**Rattus norvegicus Mtrf1l, Peptide chain release factor 1-like, mitochondrial**

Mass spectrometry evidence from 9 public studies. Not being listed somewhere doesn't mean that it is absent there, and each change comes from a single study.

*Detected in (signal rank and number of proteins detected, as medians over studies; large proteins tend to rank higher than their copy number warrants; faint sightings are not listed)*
- spinal cord	no. 1900 of 6000 (2 studies, 650 to 3100)
- heart	no. 3100 of 6500 (2 studies, 2600 to 3700)
- liver	no. 3300 of 5900 (2 studies, 2400 to 4200)
- atrial cardiomyocytes	no. 3000 of 4400 (1 study)
- kidney	no. 4200 of 7600 (2 studies, 3800 to 4600)
- bone marrow mesenchymal stromal cells	no. 4800 of 7300 (1 study)
- INS-1E cells	no. 6700 of 10000 (1 study)